## Arabidopsis thaliana RPL10B, Large ribosomal subunit protein uL16y

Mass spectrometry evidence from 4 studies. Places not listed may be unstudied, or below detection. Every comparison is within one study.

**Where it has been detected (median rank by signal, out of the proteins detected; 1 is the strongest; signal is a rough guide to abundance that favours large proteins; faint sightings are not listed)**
leaf epidermis (Arabidopsis thaliana with Fusarium graminearum) [no. 1600 of 3600 (1 study)]
leaf epidermis [no. 1900 of 3700 (1 study)]
mature pollen [no. 2300 of 3700 (1 study)]
whole plant [no. 3500 of 7600 (2 studies, 650 to 6300)]

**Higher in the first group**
Arabidopsis thaliana Col-0 plants; carbon starvation vs control with carbon: 1.5x (n=4)
Arabidopsis thaliana plants; carbon starvation vs control with carbon, in atg5 knockout: 1.9x (n=4)